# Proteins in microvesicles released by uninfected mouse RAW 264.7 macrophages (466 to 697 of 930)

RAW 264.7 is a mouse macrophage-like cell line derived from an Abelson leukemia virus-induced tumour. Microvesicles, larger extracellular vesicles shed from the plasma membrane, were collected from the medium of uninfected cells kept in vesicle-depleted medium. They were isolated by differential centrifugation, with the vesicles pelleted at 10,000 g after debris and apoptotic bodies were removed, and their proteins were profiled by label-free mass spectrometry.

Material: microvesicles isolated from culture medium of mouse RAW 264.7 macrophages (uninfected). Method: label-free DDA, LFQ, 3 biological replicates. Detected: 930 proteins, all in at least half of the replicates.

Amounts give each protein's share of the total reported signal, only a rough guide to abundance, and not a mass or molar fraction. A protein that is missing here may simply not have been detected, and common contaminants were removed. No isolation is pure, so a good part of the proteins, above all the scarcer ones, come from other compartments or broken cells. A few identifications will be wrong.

| gene | accession | protein | share (%) | detected in |
| --- | --- | --- | --- | --- |
| Spp1 | P10923 | Osteopontin | 0.032 | 3/3 |
| Fbl | P35550 | rRNA 2'-O-methyltransferase fibrillarin | 0.032 | 3/3 |
| Ndufv2 | Q9D6J6 | NADH dehydrogenase [ubiquinone] flavoprotein 2, mitochondrial | 0.032 | 3/3 |
| Fhl3 | Q9R059 | Four and a half LIM domains protein 3 | 0.032 | 3/3 |
| Cox4i1 | P19783 | Cytochrome c oxidase subunit 4 isoform 1, mitochondrial | 0.032 | 3/3 |
| Fdps | Q920E5 | Farnesyl pyrophosphate synthase | 0.031 | 3/3 |
| Psmd2 | Q8VDM4 | 26S proteasome non-ATPase regulatory subunit 2 | 0.031 | 3/3 |
| Atp6v1h | Q8BVE3 | V-type proton ATPase subunit H | 0.031 | 3/3 |
| Rcc2 | Q8BK67 | Protein RCC2 | 0.031 | 3/3 |
| Pacsin2 | Q9WVE8 | Protein kinase C and casein kinase substrate in neurons protein 2 | 0.031 | 3/3 |
| Psma3 | O70435 | Proteasome subunit alpha type-3 | 0.031 | 3/3 |
| Mvp | Q9EQK5 | Major vault protein | 0.031 | 3/3 |
| Ptpn6 | P29351 | Tyrosine-protein phosphatase non-receptor type 6 | 0.03 | 3/3 |
| Gpi | P06745 | Glucose-6-phosphate isomerase | 0.03 | 3/3 |
| Nptn | P97300 | Neuroplastin | 0.03 | 3/3 |
| Ddx21 | Q9JIK5 | Nucleolar RNA helicase 2 | 0.03 | 3/3 |
| Ewsr1 | Q61545 | RNA-binding protein EWS | 0.03 | 3/3 |
| Tcirg1 | Q9JHF5 | V-type proton ATPase subunit a | 0.03 | 3/3 |
| Prdx5 | P99029 | Peroxiredoxin-5, mitochondrial | 0.03 | 3/3 |
| Tln1 | P26039 | Talin-1 | 0.03 | 3/3 |
| Ralb | Q9JIW9 | Ras-related protein Ral-B | 0.03 | 2/3 |
| Ehd4 | Q9EQP2 | EH domain-containing protein 4 | 0.03 | 3/3 |
| Ndufs1 | Q91VD9 | NADH-ubiquinone oxidoreductase 75 kDa subunit, mitochondrial | 0.03 | 3/3 |
| Rps23 | P62267 | Small ribosomal subunit protein uS12 | 0.03 | 2/3 |
| Rcn2 | Q8BP92 | Reticulocalbin-2 | 0.03 | 3/3 |
| Psma6 | Q9QUM9 | Proteasome subunit alpha type-6 | 0.03 | 3/3 |
| Anp32b | Q9EST5 | Acidic leucine-rich nuclear phosphoprotein 32 family member B | 0.029 | 3/3 |
| Cct6a | P80317 | T-complex protein 1 subunit zeta | 0.029 | 3/3 |
| Tspan4 | Q9DCK3 | Tetraspanin-4 | 0.029 | 3/3 |
| Sf3a1 | Q8K4Z5 | Splicing factor 3A subunit 1 | 0.029 | 3/3 |
| Hmgn5 | Q9JL35 | High mobility group nucleosome-binding domain-containing protein 5 | 0.029 | 3/3 |
| Capzb | A2AMW0 | F-actin-capping protein subunit beta | 0.029 | 3/3 |
| Evi2b | Q8VD58 | Protein EVI2B | 0.029 | 3/3 |
| Vamp8 | O70404 | Vesicle-associated membrane protein 8 | 0.028 | 3/3 |
| Atp5f1c | Q91VR2 | ATP synthase F(1) complex subunit gamma, mitochondrial | 0.028 | 3/3 |
| Cmpk1 | Q9DBP5 | UMP-CMP kinase | 0.028 | 3/3 |
| Bcat2 | O35855 | Branched-chain-amino-acid aminotransferase, mitochondrial | 0.028 | 3/3 |
| Man2b2 | O54782 | Epididymis-specific alpha-mannosidase | 0.028 | 3/3 |
| Rbm8a | Q9CWZ3 | RNA-binding protein 8A | 0.028 | 3/3 |
| Sf1 | Q64213 | Splicing factor 1 | 0.028 | 3/3 |
| Banf1 | O54962 | Barrier-to-autointegration factor | 0.028 | 3/3 |
| Prdx6 | O08709 | Peroxiredoxin-6 | 0.028 | 3/3 |
| Pabpn1 | Q8CCS6 | Polyadenylate-binding protein 2 | 0.027 | 3/3 |
| Atxn2l | Q7TQH0 | Ataxin-2-like protein | 0.027 | 3/3 |
| Cfdp1 | O88271 | Craniofacial development protein 1 | 0.027 | 3/3 |
| Arf1/Arf3/Arf2 | P84078 | ADP-ribosylation factor 1 | 0.027 | 3/3 |
| Srrm1 | Q52KI8 | Serine/arginine repetitive matrix protein 1 | 0.027 | 3/3 |
| Lamtor5 | Q9D1L9 | Ragulator complex protein LAMTOR5 | 0.027 | 2/3 |
| Arpc2 | Q9CVB6 | Actin-related protein 2/3 complex subunit 2 | 0.026 | 3/3 |
| Basp1 | Q91XV3 | Brain acid soluble protein 1 | 0.026 | 3/3 |
| Lamtor1 | Q9CQ22 | Ragulator complex protein LAMTOR1 | 0.026 | 3/3 |
| Vars1 | Q9Z1Q9 | Valine--tRNA ligase | 0.026 | 3/3 |
| Pabpc4 | Q91YZ8 | Polyadenylate-binding protein | 0.026 | 3/3 |
| Dab2 | P98078 | Disabled homolog 2 | 0.026 | 3/3 |
| Hist1h2ap/H2ac6/H2ac8/… | C0HKE9 | Histone H2A type 1-P | 0.026 | 2/3 |
| Mki67 | E9PVX6 | Proliferation marker protein Ki-67 | 0.026 | 3/3 |
| Rrs1 | Q9CYH6 | Ribosome biogenesis regulatory protein homolog | 0.026 | 3/3 |
| Mrps22 | Q9CXW2 | Small ribosomal subunit protein mS22 | 0.026 | 3/3 |
| Psmb7 | P70195 | Proteasome subunit beta type-7 | 0.026 | 3/3 |
| Ckb | Q04447 | Creatine kinase B-type | 0.026 | 3/3 |
| U2af1 | Q9D883 | Splicing factor U2AF 35 kDa subunit | 0.026 | 3/3 |
| Vps37b | Q8R0J7 | Vacuolar protein sorting-associated protein 37B | 0.026 | 3/3 |
| Cct2 | P80314 | T-complex protein 1 subunit beta | 0.026 | 3/3 |
| Cfp | P11680 | Properdin | 0.026 | 3/3 |
| Mybbp1a | Q7TPV4 | Myb-binding protein 1A | 0.026 | 3/3 |
| Scp2 | P32020 | Sterol carrier protein 2 | 0.026 | 3/3 |
| Elob | P62869 | Elongin-B | 0.026 | 3/3 |
| Gnaq | P21279 | Guanine nucleotide-binding protein G(q) subunit alpha | 0.025 | 3/3 |
| Ddx3x/D1Pas1 | Q62167 | ATP-dependent RNA helicase DDX3X | 0.025 | 3/3 |
| Psma2 | P49722 | Proteasome subunit alpha type-2 | 0.025 | 2/3 |
| Ddx5 | Q61656 | Probable ATP-dependent RNA helicase DDX5 | 0.025 | 3/3 |
| Arpc4 | P59999 | Actin-related protein 2/3 complex subunit 4 | 0.025 | 3/3 |
| Gas7 | Q60780 | Growth arrest-specific protein 7 | 0.025 | 3/3 |
| Fdx1 | P46656 | Adrenodoxin, mitochondrial | 0.025 | 2/3 |
| Coro1c | Q9WUM4 | Coronin-1C | 0.025 | 3/3 |
| Pcnp | Q6P8I4 | PEST proteolytic signal-containing nuclear protein | 0.025 | 3/3 |
| Alcam | Q61490 | CD166 antigen | 0.025 | 3/3 |
| Rnh1 | Q91VI7 | Ribonuclease inhibitor | 0.025 | 3/3 |
| Idh3b | A0A668KL51 | Isocitrate dehydrogenase | 0.025 | 3/3 |
| Ssb | P32067 | Lupus La protein homolog | 0.025 | 3/3 |
| Phf5a | P83870 | PHD finger-like domain-containing protein 5A | 0.025 | 3/3 |
| Vdac1 | Q60932 | Non-selective voltage-gated ion channel VDAC1 | 0.025 | 3/3 |
| Nenf | Q9CQ45 | Neudesin | 0.024 | 3/3 |
| Septin11/Septin6 | Q8C1B7 | Septin-11 | 0.024 | 3/3 |
| Uqcrc2 | Q9DB77 | Cytochrome b-c1 complex subunit 2, mitochondrial | 0.024 | 3/3 |
| Lyar | Q08288 | Cell growth-regulating nucleolar protein | 0.024 | 3/3 |
| Mrpl40 | Q9Z2Q5 | Large ribosomal subunit protein mL40 | 0.024 | 3/3 |
| Slco4a1 | Q8K078 | Solute carrier organic anion transporter family member 4A1 | 0.024 | 3/3 |
| Idh1 | O88844 | Isocitrate dehydrogenase [NADP] cytoplasmic | 0.024 | 3/3 |
| Pdcd5 | P56812 | Programmed cell death protein 5 | 0.024 | 3/3 |
| Mthfd1l | Q3V3R1 | Monofunctional C1-tetrahydrofolate synthase, mitochondrial | 0.024 | 3/3 |
| Khdrbs1 | Q60749 | KH domain-containing, RNA-binding, signal transduction-associated protein 1 | 0.024 | 3/3 |
| Lgals3 | P16110 | Galectin-3 | 0.024 | 3/3 |
| Eif3h | Q91WK2 | Eukaryotic translation initiation factor 3 subunit H | 0.024 | 3/3 |
| Pak2 | Q8CIN4 | Serine/threonine-protein kinase PAK 2 | 0.024 | 3/3 |
| Akr1a1 | Q9JII6 | Aldo-keto reductase family 1 member A1 | 0.024 | 3/3 |
| Eif3j1/Eif3j2 | Q3UGC7 | Eukaryotic translation initiation factor 3 subunit J-A | 0.024 | 3/3 |
| Pfdn1 | Q9CWM4 | Prefoldin subunit 1 | 0.024 | 3/3 |
| Stoml2 | Q99JB2 | Stomatin-like protein 2, mitochondrial | 0.023 | 3/3 |
| Snu13 | Q9D0T1 | NHP2-like protein 1 | 0.023 | 3/3 |
| Dbnl | Q62418 | Drebrin-like protein | 0.023 | 3/3 |
| Fermt3 | Q8K1B8 | Fermitin family homolog 3 | 0.023 | 3/3 |
| Aldh9a1 | Q9JLJ2 | 4-trimethylaminobutyraldehyde dehydrogenase | 0.023 | 3/3 |
| Nars1 | Q8BP47 | Asparagine--tRNA ligase, cytoplasmic | 0.023 | 3/3 |
| Sirpa | P97797 | Tyrosine-protein phosphatase non-receptor type substrate 1 | 0.023 | 3/3 |
| Rpl37a | P61514 | Large ribosomal subunit protein eL43 | 0.023 | 3/3 |
| G6pdx | Q00612 | Glucose-6-phosphate 1-dehydrogenase X | 0.023 | 3/3 |
| Arpc5 | Q9CPW4 | Actin-related protein 2/3 complex subunit 5 | 0.023 | 3/3 |
| Fubp1 | Q91WJ8 | Far upstream element-binding protein 1 | 0.023 | 3/3 |
| Gdi2 | Q61598 | Rab GDP dissociation inhibitor beta | 0.023 | 3/3 |
| Fasn | P19096 | Fatty acid synthase | 0.023 | 3/3 |
| Ebna1bp2 | Q9D903 | Probable rRNA-processing protein EBP2 | 0.023 | 3/3 |
| Dhx9 | O70133 | ATP-dependent RNA helicase A | 0.023 | 3/3 |
| Rab5c | P35278 | Ras-related protein Rab-5C | 0.023 | 3/3 |
| Ifitm3 | Q9CQW9 | Interferon-induced transmembrane protein 3 | 0.023 | 3/3 |
| Txndc17 | Q9CQM5 | Thioredoxin domain-containing protein 17 | 0.022 | 3/3 |
| Clic1 | Q9Z1Q5 | Chloride intracellular channel protein 1 | 0.022 | 3/3 |
| Rbm25 | B2RY56 | RNA-binding protein 25 | 0.022 | 3/3 |
| G3bp1 | P97855 | Ras GTPase-activating protein-binding protein 1 | 0.022 | 3/3 |
| Psmd4 | O35226 | 26S proteasome non-ATPase regulatory subunit 4 | 0.022 | 3/3 |
| Rab11a/Rab11b | P62492 | Ras-related protein Rab-11A | 0.022 | 3/3 |
| Tfrc | Q62351 | Transferrin receptor protein 1 | 0.022 | 3/3 |
| Itgam | P05555 | Integrin alpha-M | 0.022 | 3/3 |
| Plxnb2 | B2RXS4 | Plexin-B2 | 0.022 | 3/3 |
| Ppa1 | Q9D819 | Inorganic pyrophosphatase | 0.022 | 3/3 |
| Gnai3 | Q9DC51 | Guanine nucleotide-binding protein G(i) subunit alpha-3 | 0.022 | 3/3 |
| Psma1 | Q9R1P4 | Proteasome subunit alpha type-1 | 0.022 | 3/3 |
| Cct7 | P80313 | T-complex protein 1 subunit eta | 0.022 | 3/3 |
| Hibadh | Q99L13 | 3-hydroxyisobutyrate dehydrogenase, mitochondrial | 0.022 | 3/3 |
| Dlat | Q8BMF4 | Dihydrolipoyllysine-residue acetyltransferase component of pyruvate dehydrogenase complex, mitochondrial | 0.022 | 3/3 |
| Eif1b/Eif1 | Q9CXU9 | Eukaryotic translation initiation factor 1b | 0.022 | 3/3 |
| Edf1 | Q9JMG1 | Endothelial differentiation-related factor 1 | 0.022 | 3/3 |
| Eif4a3 | Q91VC3 | Eukaryotic initiation factor 4A-III | 0.022 | 3/3 |
| Cd82 | P40237 | CD82 antigen | 0.021 | 3/3 |
| Cct3 | P80318 | T-complex protein 1 subunit gamma | 0.021 | 3/3 |
| Syncrip | Q7TMK9 | Heterogeneous nuclear ribonucleoprotein Q | 0.021 | 3/3 |
| Tpr | F6ZDS4 | Nucleoprotein TPR | 0.021 | 3/3 |
| Tra2a | Q6PFR5 | Transformer-2 protein homolog alpha | 0.021 | 3/3 |
| Anxa4 | P97429 | Annexin A4 | 0.021 | 3/3 |
| Rbbp4 | Q60972 | Histone-binding protein RBBP4 | 0.021 | 3/3 |
| Sugt1 | Q9CX34 | Protein SGT1 homolog | 0.021 | 3/3 |
| Psat1 | Q99K85 | Phosphoserine aminotransferase | 0.021 | 3/3 |
| Usp14 | Q9JMA1 | Ubiquitin carboxyl-terminal hydrolase 14 | 0.02 | 3/3 |
| Got1 | P05201 | Aspartate aminotransferase, cytoplasmic | 0.02 | 3/3 |
| Eloc | P83940 | Elongin-C | 0.02 | 3/3 |
| Safb/Safb2 | D3YXK2 | Scaffold attachment factor B1 | 0.02 | 3/3 |
| Esd | Q9R0P3 | S-formylglutathione hydrolase | 0.02 | 3/3 |
| Jpt2 | Q6PGH2 | Jupiter microtubule associated homolog 2 | 0.02 | 2/3 |
| Ube2n | P61089 | Ubiquitin-conjugating enzyme E2 N | 0.02 | 2/3 |
| Znf207 | Q9JMD0 | BUB3-interacting and GLEBS motif-containing protein ZNF207 | 0.02 | 3/3 |
| Taldo1 | Q93092 | Transaldolase | 0.02 | 3/3 |
| Cwc15 | Q9JHS9 | Spliceosome-associated protein CWC15 homolog | 0.02 | 3/3 |
| Csde1 | Q91W50 | Cold shock domain-containing protein E1 | 0.02 | 3/3 |
| Numa1 | E9Q7G0 | Nuclear mitotic apparatus protein 1 | 0.02 | 3/3 |
| Ptpra | P18052 | Receptor-type tyrosine-protein phosphatase alpha | 0.02 | 3/3 |
| Dek | Q7TNV0 | Protein DEK | 0.02 | 3/3 |
| P4ha1 | Q60715 | Prolyl 4-hydroxylase subunit alpha-1 | 0.02 | 3/3 |
| Icam1 | P13597 | Intercellular adhesion molecule 1 | 0.02 | 3/3 |
| Tardbp | Q921F2 | TAR DNA-binding protein 43 | 0.02 | 3/3 |
| Ppp2r1a/Ppp2r1b | Q76MZ3 | Serine/threonine-protein phosphatase 2A 65 kDa regulatory subunit A alpha isoform | 0.02 | 3/3 |
| Sf3b5 | Q923D4 | Splicing factor 3B subunit 5 | 0.02 | 3/3 |
| Dut | Q9CQ43 | Deoxyuridine 5'-triphosphate nucleotidohydrolase | 0.02 | 3/3 |
| Ddx39a/Ddx39b | Q8VDW0 | ATP-dependent RNA helicase DDX39A | 0.02 | 3/3 |
| Ogdh | Q60597 | 2-oxoglutarate dehydrogenase complex component E1 | 0.02 | 3/3 |
| Stx7 | O70439 | Syntaxin-7 | 0.02 | 3/3 |
| Aimp1 | P31230 | Aminoacyl tRNA synthase complex-interacting multifunctional protein 1 | 0.02 | 3/3 |
| Pstpip1 | P97814 | Proline-serine-threonine phosphatase-interacting protein 1 | 0.019 | 3/3 |
| Actn4 | P57780 | Alpha-actinin-4 | 0.019 | 3/3 |
| Bola2 | Q8BGS2 | BolA-like protein 2 | 0.019 | 3/3 |
| Ppp1r2 | Q9DCL8 | Protein phosphatase inhibitor 2 | 0.019 | 3/3 |
| Acin1 | Q9JIX8 | Apoptotic chromatin condensation inducer in the nucleus | 0.019 | 3/3 |
| Aprt | P08030 | Adenine phosphoribosyltransferase | 0.019 | 3/3 |
| Rtn4 | Q99P72 | Reticulon-4 | 0.019 | 2/3 |
| Cad | B2RQC6 | Multifunctional protein CAD | 0.019 | 3/3 |
| Nono | Q99K48 | Non-POU domain-containing octamer-binding protein | 0.019 | 3/3 |
| Dnajc8 | Q6NZB0 | DnaJ homolog subfamily C member 8 | 0.019 | 3/3 |
| Slc7a1 | Q09143 | High affinity cationic amino acid transporter 1 | 0.019 | 3/3 |
| Npm3 | Q9CPP0 | Nucleoplasmin-3 | 0.019 | 2/3 |
| Erap1 | Q9EQH2 | Endoplasmic reticulum aminopeptidase 1 | 0.019 | 3/3 |
| Eif2s1 | Q6ZWX6 | Eukaryotic translation initiation factor 2 subunit 1 | 0.019 | 2/3 |
| Paics | Q9DCL9 | Bifunctional phosphoribosylaminoimidazole carboxylase/phosphoribosylaminoimidazole succinocarboxamide synthetase | 0.019 | 3/3 |
| Uggt1 | Q6P5E4 | UDP-glucose:glycoprotein glucosyltransferase 1 | 0.019 | 3/3 |
| Ptbp1 | P17225 | Polypyrimidine tract-binding protein 1 | 0.019 | 3/3 |
| Atp2b1/Atp2b2 | G5E829 | Plasma membrane calcium-transporting ATPase 1 | 0.019 | 3/3 |
| Ahcy | P50247 | Adenosylhomocysteinase | 0.019 | 3/3 |
| Nop2 | Q922K7 | 28S rRNA (cytosine-C(5))-methyltransferase | 0.019 | 3/3 |
| Pdha1 | P35486 | Pyruvate dehydrogenase E1 component subunit alpha, somatic form, mitochondrial | 0.019 | 3/3 |
| Gsr | P47791 | Glutathione reductase, mitochondrial | 0.019 | 3/3 |
| Pmpcb | Q9CXT8 | Mitochondrial-processing peptidase subunit beta | 0.019 | 3/3 |
| Ptpn18 | Q61152 | Tyrosine-protein phosphatase non-receptor type 18 | 0.019 | 2/3 |
| Hadha | Q8BMS1 | Trifunctional enzyme subunit alpha, mitochondrial | 0.018 | 3/3 |
| Ruvbl1 | P60122 | RuvB-like 1 | 0.018 | 3/3 |
| Pfdn2 | O70591 | Prefoldin subunit 2 | 0.018 | 3/3 |
| Gatd3 | Q9D172 | Glutamine amidotransferase-like class 1 domain-containing protein 3, mitochondrial | 0.018 | 2/3 |
| U2af2 | P26369 | Splicing factor U2AF 65 kDa subunit | 0.018 | 3/3 |
| Eif3c | Q8R1B4 | Eukaryotic translation initiation factor 3 subunit C | 0.018 | 3/3 |
| Aars1 | Q8BGQ7 | Alanine--tRNA ligase, cytoplasmic | 0.018 | 3/3 |
| Ftsj3 | Q9DBE9 | pre-rRNA 2'-O-ribose RNA methyltransferase FTSJ3 | 0.018 | 3/3 |
| Septin2 | P42208 | Septin-2 | 0.018 | 3/3 |
| Phb2 | O35129 | Prohibitin-2 | 0.018 | 2/3 |
| Srsf9 | Q9D0B0 | Serine/arginine-rich splicing factor 9 | 0.018 | 3/3 |
| Bin2 | D3Z6Q9 | Bridging integrator 2 | 0.018 | 3/3 |
| Rps24 | P62849 | Small ribosomal subunit protein eS24 | 0.018 | 3/3 |
| Sars1 | P26638 | Serine--tRNA ligase, cytoplasmic | 0.018 | 3/3 |
| Gspt1 | Q8R050 | Eukaryotic peptide chain release factor GTP-binding subunit ERF3A | 0.018 | 3/3 |
| Cd37 | Q61470 | Leukocyte antigen CD37 | 0.018 | 3/3 |
| Top1 | Q04750 | DNA topoisomerase 1 | 0.018 | 3/3 |
| Aldh18a1 | Q9Z110 | Delta-1-pyrroline-5-carboxylate synthase | 0.018 | 3/3 |
| Sqstm1 | Q64337 | Sequestosome-1 | 0.018 | 3/3 |
| Nans | Q99J77 | N-acetylneuraminate-9-phosphate synthase | 0.018 | 3/3 |
| Btf3 | Q64152 | Transcription factor BTF3 | 0.018 | 2/3 |
| Rap2c/Rap2a/Rap2b | Q8BU31 | Ras-related protein Rap-2c | 0.017 | 3/3 |
| Kif23 | E9Q5G3 | Kinesin-like protein KIF23 | 0.017 | 3/3 |
| Slc2a1 | P17809 | Solute carrier family 2, facilitated glucose transporter member 1 | 0.017 | 3/3 |
| Dctn2 | Q99KJ8 | Dynactin subunit 2 | 0.017 | 3/3 |
| Psmc2 | P46471 | 26S proteasome regulatory subunit 7 | 0.017 | 3/3 |
| Mrpl41 | Q9CQN7 | Large ribosomal subunit protein mL41 | 0.017 | 3/3 |
| Pfdn6 | Q03958 | Prefoldin subunit 6 | 0.017 | 3/3 |
| Usp5 | P56399 | Ubiquitin carboxyl-terminal hydrolase 5 | 0.017 | 3/3 |
| Txnl1 | Q8CDN6 | Thioredoxin-like protein 1 | 0.017 | 3/3 |
| Nudt5 | Q9JKX6 | ADP-sugar pyrophosphatase | 0.017 | 3/3 |
| Prpf19 | Q99KP6 | Pre-mRNA-processing factor 19 | 0.017 | 2/3 |
| Ncf1 | Q09014 | Neutrophil cytosol factor 1 | 0.017 | 3/3 |
| Blvrb | Q923D2 | Flavin reductase (NADPH) | 0.017 | 3/3 |
| Pycr2 | Q922Q4 | Pyrroline-5-carboxylate reductase 2 | 0.017 | 3/3 |
| Lrpprc | Q6PB66 | Leucine-rich PPR motif-containing protein, mitochondrial | 0.017 | 3/3 |
| Sucla2 | Q9Z2I9 | Succinate--CoA ligase [ADP-forming] subunit beta, mitochondrial | 0.017 | 3/3 |
| Poldip3 | Q8BG81 | Polymerase delta-interacting protein 3 | 0.017 | 3/3 |
| Dynlrb1 | P62627 | Dynein light chain roadblock-type 1 | 0.017 | 2/3 |
| Sh3bgrl | Q9JJU8 | Adapter Sh3bgrl | 0.017 | 3/3 |
| Snrpf | P62307 | Small nuclear ribonucleoprotein F | 0.017 | 3/3 |
| Prrc2c | Q3TLH4 | Protein PRRC2C | 0.017 | 3/3 |